Proteins of human knee articular cartilage from non-osteoarthritic surgical patients [1-252 of 7072]

Articular cartilage was taken from the femoral condyle and tibial plateau of people having knee surgery for orthopaedic conditions other than joint degeneration. These samples are the healthy comparison for osteoarthritic cartilage. The tissue was powdered in liquid nitrogen and extracted in urea before digestion, so the heavily cross-linked collagen network is only partly recovered.

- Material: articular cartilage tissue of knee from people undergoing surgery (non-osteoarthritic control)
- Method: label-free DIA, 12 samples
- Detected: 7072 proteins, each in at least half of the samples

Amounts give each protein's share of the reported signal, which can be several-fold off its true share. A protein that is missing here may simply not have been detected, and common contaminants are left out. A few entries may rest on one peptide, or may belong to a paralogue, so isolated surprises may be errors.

IGKC (Immunoglobulin kappa constant) [P01834]: 69000 ppm; HAPLN1 (Hyaluronan and proteoglycan link protein 1) [P10915]: 21000 ppm; FMOD (Fibromodulin) [Q06828]: 21000 ppm; H2BC26 (Histone H2B type 3-B) [Q8N257]: 18000 ppm; CHAD (Chondroadherin) [O15335]: 17000 ppm; H2BK1 (Histone H2B type 2-K1) [A0A2R8Y619]: 17000 ppm; LYZ (Lysozyme C) [P61626]: 13000 ppm; ACAN (Aggrecan core protein) [P16112]: 12000 ppm; PRELP (Prolargin) [P51888]: 11000 ppm; COMP (Cartilage oligomeric matrix protein) [P49747]: 11000 ppm; CA1 (Carbonic anhydrase 1) [P00915]: 8700 ppm; ALB (Albumin) [P02768]: 8600 ppm; H1-4 (Histone H1.4) [P10412]: 8200 ppm; IGLC7 (Immunoglobulin lambda constant 7) [A0M8Q6]: 8100 ppm; LUM (Lumican) [P51884]: 8000 ppm; H2AC21 (Histone H2A type 2-B) [Q8IUE6]: 7800 ppm; CILP (Cartilage intermediate layer protein 1) [O75339]: 6100 ppm; OMD (Osteomodulin) [Q99983]: 5700 ppm; H2BC12/H2BC12L/H2BC4 (Histone H2B type 1-K) [O60814]: 5500 ppm; OGN (Mimecan) [P20774]: 4900 ppm; CLU (Clusterin) [P10909]: 4800 ppm; SRPX2 (Sushi repeat-containing protein SRPX2) [O60687]: 4600 ppm; BGN (Biglycan) [P21810]: 4400 ppm; TF (Serotransferrin) [P02787]: 4400 ppm; IGHA1 (Immunoglobulin heavy constant alpha 1) [P01876]: 4200 ppm; SERPINC1 (Antithrombin-III) [P01008]: 4100 ppm; ORM1 (Alpha-1-acid glycoprotein 1) [P02763]: 4000 ppm; GSN (Gelsolin) [P06396]: 3900 ppm; HBB (Hemoglobin subunit beta) [P68871]: 3900 ppm.
MFGE8 (Lactadherin) [Q08431]: 3800 ppm; APOC1 (Apolipoprotein C-I) [P02654]: 3600 ppm; APOA1 (Apolipoprotein A-I) [P02647]: 3600 ppm; FN1 (Fibronectin) [P02751]: 3500 ppm; SERPINA1 (Alpha-1-antitrypsin) [P01009]: 3500 ppm; ANXA5 (Annexin A5) [P08758]: 3400 ppm; FGG (Fibrinogen gamma chain) [P02679]: 3300 ppm; HP (Haptoglobin) [P00738]: 3200 ppm; PPIA (Peptidyl-prolyl cis-trans isomerase A) [P62937]: 3100 ppm; FRZB (Secreted frizzled-related protein 3) [Q92765]: 3100 ppm; C1QC (Complement C1q subcomponent subunit C) [P02747]: 2900 ppm; HPX (Hemopexin) [P02790]: 2900 ppm; IGKV3D-20 (Immunoglobulin kappa variable 3D-20) [A0A0C4DH25]: 2900 ppm; COL2A1 (Collagen alpha-1(II) chain) [P02458]: 2900 ppm; ANXA2 (Annexin A2) [P07355]: 2800 ppm; LECT2 (Leukocyte cell-derived chemotaxin-2) [O14960]: 2700 ppm; H3-3A (Histone H3.3) [P84243]: 2700 ppm; FGB (Fibrinogen beta chain) [P02675]: 2700 ppm; HBD (Hemoglobin subunit delta) [P02042]: 2600 ppm; VIM (Vimentin) [P08670]: 2500 ppm; CLEC3A (C-type lectin domain family 3 member A) [O75596]: 2500 ppm; CILP2 (Cartilage intermediate layer protein 2) [Q8IUL8]: 2400 ppm; FGFBP2 (Fibroblast growth factor-binding protein 2) [Q9BYJ0]: 2400 ppm; DCN (Decorin) [P07585]: 2300 ppm; MYH4 (Myosin-4) [Q9Y623]: 2300 ppm; ADH1B (All-trans-retinol dehydrogenase [NAD(+)] ADH1B) [P00325]: 2200 ppm; MGP (Matrix Gla protein) [P08493]: 2200 ppm; CA2 (Carbonic anhydrase 2) [P00918]: 2200 ppm; IGHV3-7 (Immunoglobulin heavy variable 3-7) [P01780]: 2100 ppm.
TKTL2 (Transketolase-like protein 2) [Q9H0I9]: 2100 ppm; GSTP1 (Glutathione S-transferase P) [P09211]: 2100 ppm; MIA (Melanoma-derived growth regulatory protein) [Q16674]: 2000 ppm; GAPDH (Glyceraldehyde-3-phosphate dehydrogenase) [P04406]: 2000 ppm; TGFBI (Transforming growth factor-beta-induced protein ig-h3) [Q15582]: 2000 ppm; TNC (Tenascin) [P24821]: 1900 ppm; VTN (Vitronectin) [P04004]: 1900 ppm; PLIN1 (Perilipin-1) [O60240]: 1900 ppm; SERPINF1 (Pigment epithelium-derived factor) [P36955]: 1900 ppm; TXN (Thioredoxin) [P10599]: 1800 ppm; AKR1E2 (1,5-anhydro-D-fructose reductase) [Q96JD6]: 1800 ppm; MATN3 (Matrilin-3) [O15232]: 1800 ppm; ACTB (Actin, cytoplasmic 1) [P60709]: 1800 ppm; RBP4 (Retinol-binding protein 4) [P02753]: 1800 ppm; JCHAIN (Immunoglobulin J chain) [P01591]: 1700 ppm; TNFSF13 (Tumor necrosis factor ligand superfamily member 13) [O75888]: 1700 ppm; ENO1 (Alpha-enolase) [P06733]: 1700 ppm; MMP3 (Stromelysin-1) [P08254]: 1600 ppm; CAT (Catalase) [P04040]: 1600 ppm; HTRA1 (Serine protease HTRA1) [Q92743]: 1600 ppm; H2AX (Histone H2AX) [P16104]: 1600 ppm; COL6A1 (Collagen alpha-1(VI) chain) [P12109]: 1600 ppm; AOC3 (Amine oxidase [copper-containing] 3) [Q16853]: 1600 ppm; PRDX1 (Peroxiredoxin-1) [Q06830]: 1600 ppm; APCS (Serum amyloid P-component) [P02743]: 1500 ppm; TPI1 (Triosephosphate isomerase) [P60174]: 1500 ppm; H4C1 (Histone H4) [P62805]: 1500 ppm; ANXA1 (Annexin A1) [P04083]: 1500 ppm; AKR1D1 (Aldo-keto reductase family 1 member D1) [P51857]: 1400 ppm, detected in 6 of 12.
PLA2G2A (Phospholipase A2, membrane associated) [P14555]: 1400 ppm; ANG (Angiogenin) [P03950]: 1400 ppm; PRDX2 (Peroxiredoxin-2) [P32119]: 1400 ppm; CRIP1 (Cysteine-rich protein 1) [P50238]: 1400 ppm; IGHM (Immunoglobulin heavy constant mu) [P01871]: 1400 ppm; IGLV2-8 (Immunoglobulin lambda variable 2-8) [P01709]: 1300 ppm; C1QB (Complement C1q subcomponent subunit B) [P02746]: 1300 ppm; IGKV4-1 (Immunoglobulin kappa variable 4-1) [P06312]: 1300 ppm; RPS27A (Ubiquitin-ribosomal protein eS31 fusion protein) [P62979]: 1300 ppm; S100A10 (Protein S100-A10) [P60903]: 1300 ppm; APOE (Apolipoprotein E) [P02649]: 1300 ppm; COL6A2 (Collagen alpha-2(VI) chain) [P12110]: 1300 ppm; A2M (Alpha-2-macroglobulin) [P01023]: 1200 ppm; S100A6 (Protein S100-A6) [P06703]: 1200 ppm; PLP2 (Proteolipid protein 2) [Q04941]: 1200 ppm; ORM2 (Alpha-1-acid glycoprotein 2) [P19652]: 1200 ppm; NEU2 (Sialidase-2) [Q9Y3R4]: 1200 ppm, detected in 7 of 12; IGHG4 (Immunoglobulin heavy constant gamma 4) [P01861]: 1200 ppm; IGHG2 (Immunoglobulin heavy constant gamma 2) [P01859]: 1200 ppm; TUBB4B (Tubulin beta-4B chain) [P68371]: 1200 ppm; LDHA (L-lactate dehydrogenase A chain) [P00338]: 1200 ppm; SOD3 (Extracellular superoxide dismutase [Cu-Zn]) [P08294]: 1200 ppm; C3 (Complement C3) [P01024]: 1200 ppm; CD36 (Platelet glycoprotein 4) [P16671]: 1200 ppm; COL1A1 (Collagen alpha-1(I) chain) [P02452]: 1100 ppm; LMNA (Prelamin-A/C) [P02545]: 1100 ppm; GPD1 (Glycerol-3-phosphate dehydrogenase [NAD(+)], cytoplasmic) [P21695]: 1100 ppm; EEF1A2 (Elongation factor 1-alpha 2) [Q05639]: 1100 ppm; IGHG3 (Immunoglobulin heavy constant gamma 3) [P01860]: 1100 ppm.
A1BG (Alpha-1B-glycoprotein) [P04217]: 1100 ppm; GC (Vitamin D-binding protein) [P02774]: 1100 ppm; TTR (Transthyretin) [P02766]: 1100 ppm; FGA (Fibrinogen alpha chain) [P02671]: 1100 ppm; CD9 (CD9 antigen) [P21926]: 1100 ppm; CTSD (Cathepsin D) [P07339]: 1000 ppm; IGKV3D-11/IGKV3-11 (Immunoglobulin kappa variable 3D-11) [A0A0A0MRZ8]: 1000 ppm; PEBP1 (Phosphatidylethanolamine-binding protein 1) [P30086]: 1000 ppm; CAV1 (Caveolin-1) [Q03135]: 990 ppm; COL1A2 (Collagen alpha-2(I) chain) [P08123]: 970 ppm; ANXA6 (Annexin A6) [P08133]: 950 ppm; P0DOX4 (Immunoglobulin epsilon heavy chain): 930 ppm; S100A13 (Protein S100-A13) [Q99584]: 930 ppm; MYO3B (Myosin-IIIb) [Q8WXR4]: 920 ppm; COL6A3 (Collagen alpha-3(VI) chain) [P12111]: 920 ppm; S100A4 (Protein S100-A4) [P26447]: 920 ppm; PCOLCE2 (Procollagen C-endopeptidase enhancer 2) [Q9UKZ9]: 920 ppm; ATP5F1A (ATP synthase F(1) complex subunit alpha, mitochondrial) [P25705]: 910 ppm; CD47 (Leukocyte surface antigen CD47) [Q08722]: 910 ppm; FABP4 (Fatty acid-binding protein, adipocyte) [P15090]: 900 ppm; IGKV3-7 (Probable non-functional immunoglobulin kappa variable 3-7) [A0A075B6H7]: 890 ppm; IGKV3-20 (Immunoglobulin kappa variable 3-20) [P01619]: 880 ppm; NCAM1 (Neural cell adhesion molecule 1) [P13591]: 870 ppm; PGK1 (Phosphoglycerate kinase 1) [P00558]: 870 ppm; SP3 (Transcription factor Sp3) [Q02447]: 870 ppm, detected in 7 of 12; SERPINA3 (Alpha-1-antichymotrypsin) [P01011]: 850 ppm; IGLV1-47 (Immunoglobulin lambda variable 1-47) [P01700]: 850 ppm; C9 (Complement component C9) [P02748]: 850 ppm; HRG (Histidine-rich glycoprotein) [P04196]: 840 ppm.
RPL27A (Large ribosomal subunit protein uL15) [P46776]: 840 ppm; RPS25 (Small ribosomal subunit protein eS25) [P62851]: 830 ppm; EDIL3 (EGF-like repeat and discoidin I-like domain-containing protein 3) [O43854]: 820 ppm; IGHV3-74 (Immunoglobulin heavy variable 3-74) [A0A0B4J1X5]: 820 ppm; CRIP2 (Cysteine-rich protein 2) [P52943]: 820 ppm; RPS16 (Small ribosomal subunit protein uS9) [P62249]: 820 ppm; CKM (Creatine kinase M-type) [P06732]: 820 ppm; C4A (Complement C4-A) [P0C0L4]: 820 ppm; TNNT3 (Troponin T, fast skeletal muscle) [P45378]: 810 ppm; PDIA3 (Protein disulfide-isomerase A3) [P30101]: 800 ppm; RPL35 (Large ribosomal subunit protein uL29) [P42766]: 800 ppm; RSRC2 (Arginine/serine-rich coiled-coil protein 2) [Q7L4I2]: 790 ppm, detected in 10 of 12; SMOC2 (SPARC-related modular calcium-binding protein 2) [Q9H3U7]: 790 ppm; IGHV4-28 (Immunoglobulin heavy variable 4-28) [A0A0C4DH34]: 780 ppm; MDH1 (Malate dehydrogenase, cytoplasmic) [P40925]: 780 ppm; MT-ATP6 (ATP synthase F(0) complex subunit a) [P00846]: 770 ppm; TUBB (Tubulin beta chain) [P07437]: 770 ppm; YWHAB (14-3-3 protein beta/alpha) [P31946]: 770 ppm; SERPINA6 (Corticosteroid-binding globulin) [P08185]: 770 ppm; MYL6 (Myosin light polypeptide 6) [P60660]: 760 ppm; H1-0 (Histone H1.0) [P07305]: 760 ppm; LDHB (L-lactate dehydrogenase B chain) [P07195]: 760 ppm; IGKV3D-15 (Immunoglobulin kappa variable 3D-15) [A0A087WSY6]: 750 ppm; SAA4 (Serum amyloid A-4 protein) [P35542]: 750 ppm; PPIB (Peptidyl-prolyl cis-trans isomerase B) [P23284]: 740 ppm; IGLC3 (Immunoglobulin lambda constant 3) [P0DOY3]: 740 ppm; IGHV2-70D (Immunoglobulin heavy variable 2-70D) [A0A0C4DH43]: 740 ppm; IGLV1-36 (Immunoglobulin lambda variable 1-36) [A0A0B4J1U3]: 730 ppm, detected in 11 of 12; ASPN (Asporin) [Q9BXN1]: 730 ppm.
HSPA1A/HSPA1B (Heat shock 70 kDa protein 1A) [P0DMV8]: 730 ppm; APOA4 (Apolipoprotein A-IV) [P06727]: 720 ppm; GPI (Glucose-6-phosphate isomerase) [P06744]: 710 ppm; FBLN1 (Fibulin-1) [P23142]: 710 ppm; PSME1 (Proteasome activator complex subunit 1) [Q06323]: 710 ppm; KNG1 (Kininogen-1) [P01042]: 680 ppm; BLVRB (Flavin reductase (NADPH)) [P30043]: 680 ppm; C1QA (Complement C1q subcomponent subunit A) [P02745]: 680 ppm; LGALS1 (Galectin-1) [P09382]: 680 ppm; IGHV6-1 (Immunoglobulin heavy variable 6-1) [A0A0B4J1U7]: 680 ppm; CAVIN1 (Caveolae-associated protein 1) [Q6NZI2]: 680 ppm; RPL27 (Large ribosomal subunit protein eL27) [P61353]: 670 ppm; ATP5F1B (ATP synthase F(1) complex subunit beta, mitochondrial) [P06576]: 670 ppm; C5 (Complement C5) [P01031]: 660 ppm; H2AZ1/H2AZ2 (Histone H2A.Z) [P0C0S5]: 660 ppm; ARF4 (ADP-ribosylation factor 4) [P18085]: 650 ppm; PKM (Pyruvate kinase PKM) [P14618]: 650 ppm; CKB (Creatine kinase B-type) [P12277]: 650 ppm; CYCS (Cytochrome c) [P99999]: 650 ppm; CLEC3B (Tetranectin) [P05452]: 650 ppm; ACSL1 (Long-chain-fatty-acid--CoA ligase 1) [P33121]: 650 ppm; S100B (Protein S100-B) [P04271]: 640 ppm; CFB (Complement factor B) [P00751]: 640 ppm; IGKV1-39/IGKV1D-39 (Immunoglobulin kappa variable 1-39) [P01597]: 640 ppm; COL12A1 (Collagen alpha-1(XII) chain) [Q99715]: 640 ppm; ATP5PO (ATP synthase peripheral stalk subunit OSCP, mitochondrial) [P48047]: 630 ppm; SERPING1 (Plasma protease C1 inhibitor) [P05155]: 630 ppm; COL11A2 (Collagen alpha-2(XI) chain) [P13942]: 630 ppm; AHSG (Alpha-2-HS-glycoprotein) [P02765]: 630 ppm.
CFHR1 (Complement factor H-related protein 1) [Q03591]: 620 ppm; IGKV1D-33/IGKV1-33 (Immunoglobulin kappa variable 1D-33) [P01593]: 620 ppm; IGKJ1 (Immunoglobulin kappa joining 1) [A0A0A0MT89]: 620 ppm; THBS1 (Thrombospondin-1) [P07996]: 620 ppm; ARL6IP5 (PRA1 family protein 3) [O75915]: 620 ppm; IDH1 (Isocitrate dehydrogenase [NADP] cytoplasmic) [O75874]: 620 ppm; HSPA8 (Heat shock cognate 71 kDa protein) [P11142]: 610 ppm; SERPINH1 (Serpin H1) [P50454]: 610 ppm; RPS26 (Small ribosomal subunit protein eS26) [P62854]: 610 ppm; RPL19 (Large ribosomal subunit protein eL19) [P84098]: 610 ppm; ITIH2 (Inter-alpha-trypsin inhibitor heavy chain H2) [P19823]: 600 ppm; ITIH1 (Inter-alpha-trypsin inhibitor heavy chain H1) [P19827]: 600 ppm; RPL13 (Large ribosomal subunit protein eL13) [P26373]: 600 ppm; TSPAN3 (Tetraspanin-3) [O60637]: 600 ppm, detected in 8 of 12; LAMP1 (Lysosome-associated membrane glycoprotein 1) [P11279]: 600 ppm; SLC25A5 (ADP/ATP translocase 2) [P05141]: 600 ppm; MDH2 (Malate dehydrogenase, mitochondrial) [P40926]: 590 ppm; SEC61B (Protein transport protein Sec61 subunit beta) [P60468]: 590 ppm; IGLV7-46 (Immunoglobulin lambda variable 7-46) [A0A075B6I9]: 590 ppm; H1-5 (Histone H1.5) [P16401]: 590 ppm; PLIN4 (Perilipin-4) [Q96Q06]: 580 ppm; PLS3 (Plastin-3) [P13797]: 580 ppm; NME2 (Nucleoside diphosphate kinase B) [P22392]: 580 ppm; TUBA8 (Tubulin alpha-8 chain) [Q9NY65]: 580 ppm; CAPZA2 (F-actin-capping protein subunit alpha-2) [P47755]: 580 ppm; IGHV3-49 (Immunoglobulin heavy variable 3-49) [A0A0A0MS15]: 580 ppm; EHD2 (EH domain-containing protein 2) [Q9NZN4]: 580 ppm; PFN1 (Profilin-1) [P07737]: 570 ppm; APOA2 (Apolipoprotein A-II) [P02652]: 570 ppm.
RNASE4 (Ribonuclease 4) [P34096]: 570 ppm; TUBA1C (Tubulin alpha-1C chain) [Q9BQE3]: 570 ppm; CLEC11A (C-type lectin domain family 11 member A) [Q9Y240]: 570 ppm; ATP5F1E/ATP5F1EP2 (ATP synthase F(1) complex subunit epsilon, mitochondrial) [P56381]: 570 ppm, detected in 11 of 12; RPS9 (Small ribosomal subunit protein uS4) [P46781]: 560 ppm; SLC4A1 (Band 3 anion transport protein) [P02730]: 560 ppm; RHAG (Ammonium transporter Rh type A) [Q02094]: 560 ppm; CSTB (Cystatin-B) [P04080]: 560 ppm; IGKV2-29 (Immunoglobulin kappa variable 2-29) [A2NJV5]: 550 ppm; FHL1 (Four and a half LIM domains protein 1) [Q13642]: 550 ppm; RPL6 (Large ribosomal subunit protein eL6) [Q02878]: 550 ppm; IGKV1-17 (Immunoglobulin kappa variable 1-17) [P01599]: 550 ppm; CYB5R3 (NADH-cytochrome b5 reductase 3) [P00387]: 540 ppm; CAPZA1 (F-actin-capping protein subunit alpha-1) [P52907]: 540 ppm; HBG2 (Hemoglobin subunit gamma-2) [P69892]: 540 ppm; RPS2 (Small ribosomal subunit protein uS5) [P15880]: 540 ppm; SPARC (SPARC) [P09486]: 540 ppm; ARPC1B (Actin-related protein 2/3 complex subunit 1B) [O15143]: 540 ppm; EPHX1 (Epoxide hydrolase 1) [P07099]: 540 ppm; YWHAG (14-3-3 protein gamma) [P61981]: 540 ppm.

Chondrocyte matrix proteins rank near the top, including link protein, fibromodulin, chondroadherin, aggrecan, prolargin and cartilage oligomeric matrix protein. Immunoglobulins, haemoglobin, albumin and other plasma proteins are also abundant, most likely from blood and synovial fluid on the tissue surface at surgery. Type II collagen, the main structural protein of cartilage, ranks lower than its bulk would suggest, which is consistent with poor solubilisation of cross-linked fibrils.